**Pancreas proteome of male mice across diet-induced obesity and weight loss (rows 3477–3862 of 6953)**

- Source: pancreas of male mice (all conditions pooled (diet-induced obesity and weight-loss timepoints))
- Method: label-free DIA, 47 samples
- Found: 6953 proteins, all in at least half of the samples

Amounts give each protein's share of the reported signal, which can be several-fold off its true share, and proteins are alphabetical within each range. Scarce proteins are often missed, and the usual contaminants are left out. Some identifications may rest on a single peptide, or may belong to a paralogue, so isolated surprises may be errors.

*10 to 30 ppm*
- Beta-alanine-activating enzyme (Aasdh)
- Phosphatidylserine lipase ABHD16A (Abhd16a)
- Alpha/beta hydrolase domain-containing protein 17B (Abhd17b)
- Arf-GAP with coiled-coil, ANK repeat and PH domain-containing protein 2 (Acap2)
- Fatty acid CoA ligase Acsl3 (Acsl3)
- Beta-actin-like protein 2 (Actbl2)
- Acylphosphatase-2 (Acyp2)
- AFG1-like ATPase (Afg1l)
- Mitochondrial inner membrane m-AAA protease component AFG3L1 (Afg3l1)
- Arf-GAP domain and FG repeat-containing protein 1 (Agfg1)
- Protein ELYS (Ahctf1)
- Ferroptosis suppressor protein 1 (Aifm2)
- A-kinase anchor protein 1, mitochondrial (Akap1)
- Aldo-keto reductase family 1 member C21 (Akr1c21)
- Proline-rich AKT1 substrate 1 (Akt1s1)
- RAC-beta serine/threonine-protein kinase (Akt2)
- Alpha-ketoglutarate-dependent dioxygenase alkB homolog 3 (Alkbh3)
- N-acetylglucosamine-6-phosphate deacetylase (Amdhd2)
- Ankyrin-1 (Ank1)
- Rabankyrin-5 (Ankfy1)
- Ankyrin repeat and LEM domain-containing protein 2 (Ankle2)
- Ankyrin repeat domain-containing protein 16 (Ankrd16)
- AP-1 complex subunit gamma-like 2 (Ap1g2)
- Apolipoprotein C-III (Apoc3)
- Amyloid-beta precursor protein (App)
- Rho GTPase-activating protein 12 (Arhgap12)
- Rho guanine nucleotide exchange factor 1 (Arhgef1)
- Rho guanine nucleotide exchange factor 2 (Arhgef2)
- E3 ubiquitin-protein ligase ARIH2 (Arih2)
- Sarcoplasmic/endoplasmic reticulum calcium ATPase regulator ARLN (Arln)
- Arylsulfatase B (Arsb)
- Outer mitochondrial transmembrane helix translocase (Atad1)
- Arginyl-tRNA--protein transferase 1 (Ate1)
- Small ribosomal subunit protein mS38 (Aurkaip1)
- BRISC and BRCA1-A complex member 2 (Babam2)
- BAG family molecular chaperone regulator 1 (Bag1)
- BAR/IMD domain-containing adapter protein 2 (Baiap2)
- Brain acid soluble protein 1 (Basp1)
- BCAS3 microtubule associated cell migration factor (Bcas3)
- Transcription factor TFIIIB component B'' homolog (Bdp1)
- Dual E2 ubiquitin-conjugating enzyme/E3 ubiquitin-protein ligase BIRC6 (Birc6)
- Golgin-45 (Blzf1)
- Bcl-2-related ovarian killer protein (Bok)
- BLOC-1-related complex subunit 5 (Borcs5)
- Lys-63-specific deubiquitinase BRCC36 (Brcc3)
- Seipin (Bscl2)
- Protein BUD31 homolog (Bud31)
- Complement C1q subcomponent subunit A (C1qa)
- Calbindin (Calb1)
- Calmodulin-regulated spectrin-associated protein 3 (Camsap3)
- Probable cysteine--tRNA ligase, mitochondrial (Cars2)
- Caveolin-2 (Cav2)
- Carbonyl reductase [NADPH] 3 (Cbr3)
- Chromobox protein homolog 5 (Cbx5)
- Coiled-coil domain-containing protein 127 (Ccdc127)
- Coiled-coil domain-containing protein 43 (Ccdc43)
- Coiled-coil domain-containing protein 50 (Ccdc50)
- Vacuolar fusion protein CCZ1 homolog (Ccz1)
- OX-2 membrane glycoprotein (Cd200)
- Hematopoietic progenitor cell antigen CD34 (Cd34)
- CD81 antigen (Cd81)
- Cdc42 effector protein 1 (Cdc42ep1)
- Cadherin-13 (Cdh13)
- Craniofacial development protein 1 (Cfdp1)
- Charged multivesicular body protein 2b (Chmp2b)
- Creatine kinase U-type, mitochondrial (Ckmt1)
- Creatine kinase S-type, mitochondrial (Ckmt2)
- Tetranectin (Clec3b)
- Chloride intracellular channel protein 5 (Clic5)
- CKLF-like MARVEL transmembrane domain-containing protein 7 (Cmtm7)
- Cytochrome c oxidase assembly factor 7 (Coa7)
- COMM domain-containing protein 1 (Commd1)
- COMM domain-containing protein 4 (Commd4)
- COMM domain-containing protein 9 (Commd9)
- Cytochrome c oxidase assembly protein COX20, mitochondrial (Cox20)
- Cytoplasmic polyadenylation element-binding protein 2 (Cpeb2)
- Cleavage and polyadenylation specificity factor subunit 1 (Cpsf1)
- Protein cereblon (Crbn)
- C-terminal-binding protein 2 (Ctbp2)
- CTD nuclear envelope phosphatase 1 (Ctdnep1)
- Leukotriene-B4 omega-hydroxylase 3 (Cyp4f14)
- DAZ-associated protein 1 (Dazap1)
- DDB1- and CUL4-associated factor 11 (Dcaf11)
- N(G),N(G)-dimethylarginine dimethylaminohydrolase 1 (Ddah1)
- ATP-dependent RNA helicase DDX3Y (Ddx3y)
- ATP-dependent RNA helicase DDX55 (Ddx55)
- Differentially expressed in FDCP 6 (Def6)
- Sphingolipid delta(4)-desaturase DES1 (Degs1)
- DENN domain-containing protein 11 (Dennd11)
- DENN domain-containing protein 4C (Dennd4c)
- Probable ATP-dependent RNA helicase DHX40 (Dhx40)
- Diablo IAP-binding mitochondrial protein (Diablo)
- DnaJ homolog subfamily B member 12 (Dnajb12)
- DnaJ homolog subfamily B member 9 (Dnajb9)
- DnaJ homolog subfamily C member 2 (Dnajc2)
- DnaJ homolog subfamily C member 21 (Dnajc21)
- Dynamin-3 (Dnm3)
- Protein dpy-30 homolog (Dpy30)
- Dr1-associated corepressor (Drap1)
- Desmocollin-2 (Dsc2)
- D-aminoacyl-tRNA deacylase 2 (Dtd2)
- Thymidylate kinase (Dtymk)
- ER degradation-enhancing alpha-mannosidase-like protein 1 (Edem1)
- ER degradation-enhancing alpha-mannosidase-like protein 2 (Edem2)
- Eukaryotic translation initiation factor 2-alpha kinase 3 (Eif2ak3)
- Echinoderm microtubule-associated protein-like 4 (Eml4)
- Endonuclease G, mitochondrial (Endog)
- Epidermal growth factor receptor substrate 15 (Eps15)
- Epidermal growth factor receptor kinase substrate 8 (Eps8)
- Exocyst complex component 1 (Exoc1)
- Exosome complex component 10 (Exosc10)
- Exosome complex component RRP40 (Exosc3)
- Exosome complex component MTR3 (Exosc6)
- Exosome complex exonuclease RRP42 (Exosc7)
- Histone-lysine N-methyltransferase EZH1 (Ezh1)
- Acyl-CoA 6-desaturase (Fads2)
- Protein FAM91A1 (Fam91a1)
- F-box only protein 22 (Fbxo22)
- F-BAR domain only protein 2 (Fcho2)
- FAD synthase (Flad1)
- Protein farnesyltransferase/geranylgeranyltransferase type-1 subunit alpha (Fnta)
- Fucose mutarotase (Fuom)
- GA-binding protein alpha chain (Gabpa)
- Polypeptide N-acetylgalactosaminyltransferase 3 (Galnt3)
- Glutamine amidotransferase-like class 1 domain-containing protein 1 (Gatd1)
- Grancalcin (Gca)
- Gem-associated protein 5 (Gemin5)
- Elongation factor G, mitochondrial (Gfm1)
- Gamma-glutamylaminecyclotransferase (Ggact)
- Glutathione hydrolase 5 proenzyme (Ggt5)
- PDZ domain-containing protein GIPC1 (Gipc1)
- ARF GTPase-activating protein GIT1 (Git1)
- Gap junction beta-2 protein (Gjb2)
- Glycerol kinase (Gk)
- Guanine nucleotide-binding protein G(o) subunit alpha (Gnao1)
- Guanine nucleotide-binding protein G(I)/G(S)/G(T) subunit beta-1 (Gnb1)
- G patch domain-containing protein 4 (Gpatch4)
- Glypican-2 (Gpc2)
- G-patch domain and KOW motifs-containing protein (Gpkow)
- GRAM domain-containing protein 2B (Gramd2b)
- G-rich sequence factor 1 (Grsf1)
- Glutamate-rich WD repeat-containing protein 1 (Grwd1)
- Transcription initiation factor IIA subunit 1 (Gtf2a1)
- Transcription initiation factor IIA subunit 2 (Gtf2a2)
- H-2 class I histocompatibility antigen, Q10 alpha chain (H2-Q10)
- HEAT repeat-containing protein 5B (Heatr5b)
- Heme-binding protein 1 (Hebp1)
- E3 ubiquitin-protein ligase HECTD3 (Hectd3)
- Probable E3 ubiquitin-protein ligase HERC4 (Herc4)
- Protein HGH1 homolog (Hgh1)
- Non-histone chromosomal protein HMG-17 (Hmgn2)
- Homer protein homolog 2 (Homer2)
- Heparan sulfate 2-O-sulfotransferase 1 (Hs2st1)
- Iron-sulfur cluster co-chaperone protein HscB (Hscb)
- Interferon-induced protein with tetratricopeptide repeats 2 (Ifit2)
- Interferon-related developmental regulator 1 (Ifrd1)
- Ig heavy chain V region 1-62-3 (Ighv1-62-3/Ighv1-72)
- Protein Red (Ik)
- U3 small nucleolar ribonucleoprotein protein IMP3 (Imp3)
- Phosphatidylinositol 3,4,5-trisphosphate 5-phosphatase 2 (Inppl1)
- Integrator complex subunit 3 (Ints3)
- Inter-alpha-trypsin inhibitor heavy chain H5 (Itih5)
- Inositol-trisphosphate 3-kinase C (Itpkc)
- Kallikrein 1-related peptidase b5 (Klk1b5)
- Importin subunit alpha-3 (Kpna4)
- Protein KTI12 homolog (Kti12)
- Ligand-dependent nuclear receptor corepressor-like protein (Lcorl)
- Galectin-2 (Lgals2)
- Galectin-3 (Lgals3)
- Galectin-3-binding protein (Lgals3bp)
- Lengsin (Lgsn)
- Lipoyl synthase, mitochondrial (Lias)
- DNA ligase 3 (Lig3)
- LIM domain-containing protein 1 (Limd1)
- LIM and senescent cell antigen-like-containing domain protein 2 (Lims2)
- Protein LLP homolog (Llph)
- Leucine-rich repeat-containing protein 57 (Lrrc57)
- Large subunit GTPase 1 homolog (Lsg1)
- Protein LSM14 homolog A (Lsm14a)
- Protein LSM14 homolog B (Lsm14b)
- Leucine zipper protein 1 (Luzp1)
- Microtubule-associated protein 1B (Map1b)
- Microtubule-associated protein RP/EB family member 3 (Mapre3)
- Methyl-CpG-binding domain protein 2 (Mbd2)
- Muscleblind-like protein 2 (Mbnl2)
- MAPK regulated corepressor interacting protein 2 (Mcrip2)
- Lactadherin (Mfge8)
- Mitofusin-2 (Mfn2)
- Major facilitator superfamily domain-containing protein 10 (Mfsd10)
- Glutathione S-transferase 3, mitochondrial (Mgst3)
- GATOR2 complex protein MIOS (Mios)
- Inositol oxygenase (Miox)
- MAP kinase-interacting serine/threonine-protein kinase 2 (Mknk2)
- Multimerin-1 (Mmrn1)
- MAGUK p55 subfamily member 7 (Mpp7)
- Mpv17-like protein (Mpv17l)
- Large ribosomal subunit protein uL11m (Mrpl11)
- Large ribosomal subunit protein uL22m (Mrpl22)
- Large ribosomal subunit protein uL24m (Mrpl24)
- Large ribosomal subunit protein mL38 (Mrpl38)
- Large ribosomal subunit protein mL39 (Mrpl39)
- Large ribosomal subunit protein mL41 (Mrpl41)
- Large ribosomal subunit protein mL45 (Mrpl45)
- Large ribosomal subunit protein mL46 (Mrpl46)
- Small ribosomal subunit protein mS22 (Mrps22)
- Small ribosomal subunit protein mS23 (Mrps23)
- Small ribosomal subunit protein mS34 (Mrps34)
- Small ribosomal subunit protein uS5m (Mrps5)
- Methylsterol monooxygenase 1 (Msmo1)
- Microtubule-associated tumor suppressor 1 homolog (Mtus1)
- Marginal zone B- and B1-cell-specific protein (Mzb1)
- Arylamine N-acetyltransferase 2 (Nat2)
- N-acetyltransferase 8 (Nat8)
- Neuron navigator 1 (Nav1)
- Nuclear receptor coactivator 5 (Ncoa5)
- Complex I intermediate-associated protein 30, mitochondrial (Ndufaf1)
- Serine/threonine-protein kinase Nek7 (Nek7)
- Negative elongation factor B (Nelfb)
- Negative elongation factor E (Nelfe)
- Nuclear factor 1 C-type (Nfic)
- NF-kappa-B inhibitor beta (Nfkbib)
- H/ACA ribonucleoprotein complex subunit 2 (Nhp2)
- Protein NipSnap homolog 3B (Nipsnap3b)
- Glycylpeptide N-tetradecanoyltransferase 2 (Nmt2)
- Nucleolar complex protein 2 homolog (Noc2l)
- Nucleolar protein 6 (Nol6)
- U3 small nucleolar RNA-associated protein NOL7 (Nol7)
- Nucleolar protein 14 (Nop14)
- Nucleoplasmin-3 (Npm3)
- Neuroplastin (Nptn)
- Glucocorticoid receptor (Nr3c1)
- Cancer-related nucleoside-triphosphatase homolog (Ntpcr)
- Diphosphoinositol polyphosphate phosphohydrolase 2 (Nudt4)
- Mitochondrial coenzyme A diphosphatase NUDT8 (Nudt8)
- Nuclear pore complex protein Nup107 (Nup107)
- Nuclear pore complex protein Nup214 (Nup214)
- Nuclear pore complex protein Nup88 (Nup88)
- Alpha-1-acid glycoprotein 1 (Orm1)
- ORM1-like protein 3 (Ormdl3)
- OTU domain-containing protein 4 (Otud4)
- Esterase OVCA2 (Ovca2)
- Ig heavy chain V-III region J606 (P01801)
- Ig kappa chain V-VI region NQ2-6.1 (P04945)
- P2X purinoceptor 4 (P2rx4)
- Platelet-activating factor acetylhydrolase 2, cytoplasmic (Pafah2)
- [Pyruvate dehydrogenase (acetyl-transferring)] kinase isozyme 3, mitochondrial (Pdk3)
- Sister chromatid cohesion protein PDS5 homolog B (Pds5b)
- Phosphoglucomutase-like protein 5 (Pgm5)
- Pyroglutamyl-peptidase 1 (Pgpep1)
- 5-phosphohydroxy-L-lysine phospho-lyase (Phykpl)
- Phosphoinositide 3-kinase regulatory subunit 4 (Pik3r4)
- Type 1 phosphatidylinositol 4,5-bisphosphate 4-phosphatase (Pip4p1)
- Type 2 phosphatidylinositol 4,5-bisphosphate 4-phosphatase (Pip4p2)
- Serine/threonine-protein kinase N1 (Pkn1)
- Plakophilin-3 (Pkp3)
- Pleckstrin homology domain-containing family A member 7 (Plekha7)
- Perilipin-1 (Plin1)
- Perilipin-4 (Plin4)
- Pleiotropic regulator 1 (Plrg1)
- Plexin-B2 (Plxnb2)
- RNA-binding protein PNO1 (Pno1)
- Podocalyxin (Podxl)
- Protein O-glucosyltransferase 1 (Poglut1)
- Polymerase delta-interacting protein 3 (Poldip3)
- DNA-directed RNA polymerases I and III subunit RPAC1 (Polr1c)
- DNA-directed RNA polymerases I, II, and III subunit RPABC3 (Polr2h)
- Protein phosphatase 1F (Ppm1f)
- Protein phosphatase 1H (Ppm1h)
- Protein phosphatase Mn(2+)-dependent 1K (Ppm1k)
- Protein phosphatase 1 regulatory subunit 21 (Ppp1r21)
- Serine/threonine-protein phosphatase 2A 56 kDa regulatory subunit alpha isoform (Ppp2r5a)
- Serine/threonine-protein phosphatase 6 regulatory subunit 1 (Ppp6r1)
- Lysosomal Pro-X carboxypeptidase (Prcp)
- Protein kinase C delta type (Prkcd)
- Pre-mRNA-splicing factor 38B (Prpf38b)
- Proteasome assembly chaperone 2 (Psmg2)
- Prostaglandin E2 receptor EP3 subtype (Ptger3)
- Prostaglandin F2 receptor negative regulator (Ptgfrn)
- Focal adhesion kinase 1 (Ptk2)
- Tyrosine-protein phosphatase non-receptor type 23 (Ptpn23)
- Receptor-type tyrosine-protein phosphatase alpha (Ptpra)
- Paxillin (Pxn)
- Glycogen phosphorylase, liver form (Pygl)
- Uncharacterized protein C6orf132 homolog (Q91Z58)
- Ras-related protein Rab-32 (Rab32)
- Rab GTPase-binding effector protein 2 (Rabep2)
- E3 ubiquitin-protein ligase RAD18 (Rad18)
- Ral GTPase-activating protein subunit beta (Ralgapb)
- Probable arginine--tRNA ligase, mitochondrial (Rars2)
- RNA-binding protein 26 (Rbm26)
- Recombining binding protein suppressor of hairless-like protein (Rbpjl)
- Regenerating islet-derived protein 3-alpha (Reg3a)
- Regulator of MON1-CCZ1 complex (Rmc1)
- E3 ubiquitin-protein ligase RNF13 (Rnf13)
- E3 ubiquitin-protein ligase RNF170 (Rnf170)
- Protein rogdi homolog (Rogdi)
- Ribosome production factor 2 homolog (Rpf2)
- RNA 3'-terminal phosphate cyclase (RtcA)
- U4/U6.U5 tri-snRNP-associated protein 1 (Sart1)
- SR-related and CTD-associated factor 8 (Scaf8)
- Secretory carrier-associated membrane protein 3 (Scamp3)
- Secernin-3 (Scrn3)
- Plasma protease C1 inhibitor (Serping1)
- Splicing factor 3B subunit 4 (Sf3b4)
- Sideroflexin-5 (Sfxn5)
- E3 ubiquitin-protein ligase SH3RF1 (Sh3rf1)
- SHC-transforming protein 1 (Shc1)
- Solute carrier family 12 member 7 (Slc12a7)
- Mitochondrial adenyl nucleotide antiporter SLC25A23 (Slc25a23)
- Zinc transporter 6 (Slc30a6)
- Solute carrier family 35 member C2 (Slc35c2)
- Solute carrier family 38 member 6 (Slc38a6)
- SAFB-like transcription modulator (Sltm)
- Stromal membrane-associated protein 2 (Smap2)
- SWI/SNF-related matrix-associated actin-dependent regulator of chromatin subfamily B member 1 (Smarcb1)
- Small integral membrane protein 7 (Smim7)
- Sphingomyelin phosphodiesterase 4 (Smpd4)
- Synaptosomal-associated protein 25 (Snap25)
- Vinexin (Sorbs3)
- Sperm-associated antigen 7 (Spag7)
- Somatostatin (Sst)
- RNA polymerase II subunit A C-terminal domain phosphatase SSU72 (Ssu72)
- Signal transducing adapter molecule 2 (Stam2)
- Metalloreductase STEAP4 (Steap4)
- Stromal interaction molecule 2 (Stim2)
- Serine/threonine-protein kinase 26 (Stk26)
- Steryl-sulfatase (Sts)
- Sulfotransferase 1A1 (Sult1a1)
- Symplekin (Sympk)
- TRAF family member-associated NF-kappa-B activator (Tank)
- Tax1-binding protein 3 (Tax1bp3)
- TBC1 domain family member 13 (Tbc1d13)
- Serine/threonine-protein kinase TBK1 (Tbk1)
- Thrombospondin-1 (Thbs1)
- Thyroid hormone-inducible hepatic protein (Thrsp)
- Mitochondrial import inner membrane translocase subunit Tim22 (Timm22)
- Mitochondrial import inner membrane translocase subunit Tim8 B (Timm8b)
- Transketolase-like protein 2 (Tktl2)
- TM2 domain-containing protein 3 (Tm2d3)
- Transmembrane 9 superfamily member 1 (Tm9sf1)
- Transmembrane protein 106B (Tmem106b)
- Transmembrane protein 168 (Tmem168)
- Transmembrane protein 192 (Tmem192)
- Cell cycle control protein 50B (Tmem30b)
- Trimeric intracellular cation channel type B (Tmem38b)
- Transmembrane protein 41A (Tmem41a)
- TATA element modulatory factor (Tmf1)
- Tumor necrosis factor alpha-induced protein 8 (Tnfaip8)
- Transportin-2 (Tnpo2)
- Trinucleotide repeat-containing gene 6B protein (Tnrc6b)
- Torsin-1B (Tor1b)
- Thiopurine S-methyltransferase (Tpmt)
- Tumor necrosis factor receptor type 1-associated DEATH domain protein (Tradd)
- tRNA (uracil-5-)-methyltransferase homolog A (Trmt2a)
- Tetraspanin-9 (Tspan9)
- Tetratricopeptide repeat protein 1 (Ttc1)
- Titin (Ttn)
- Tubulin beta-3 chain (Tubb3)
- Alpha-taxilin (Txlna)
- Ubiquitin-conjugating enzyme E2 G1 (Ube2g1)
- Ubiquitin-conjugating enzyme E2 W (Ube2w)
- Ubiquitin-like protein 4A (Ubl4a)
- UBX domain-containing protein 6 (Ubxn6)
- Ubiquinol-cytochrome c reductase complex assembly factor 1 (Uqcc1)
- Ubiquinol-cytochrome c reductase complex assembly factor 4 (Uqcc4)
- Ubiquitin carboxyl-terminal hydrolase 24 (Usp24)
- U3 small nucleolar RNA-associated protein 15 homolog (Utp15)
- U3 small nucleolar RNA-associated protein 6 homolog (Utp6)
- Protein UXT (Uxt)
- Vesicle-associated membrane protein 4 (Vamp4)
- Deubiquitinating protein VCPIP1 (Vcpip1)
- Intermembrane lipid transfer protein VPS13A (Vps13a)
- Vacuolar protein sorting-associated protein 16 homolog (Vps16)
- Vacuolar protein sorting-associated protein 33B (Vps33b)
- Syndetin (Vps50)
- von Willebrand factor A domain-containing protein 1 (Vwa1)
- WASH complex subunit 2 (Washc2)
- WD repeat-containing protein 44 (Wdr44)
- WD repeat-containing protein 74 (Wdr74)
- WD repeat-containing protein 81 (Wdr81)
- WD repeat-containing protein 82 (Wdr82)
- 5'-3' exoribonuclease 1 (Xrn1)
- Xylulose kinase (Xylb)
- Transcriptional repressor protein YY1 (Yy1)
- Palmitoyltransferase ZDHHC5 (Zdhhc5)
- Zinc finger ZZ-type and EF-hand domain-containing protein 1 (Zzef1)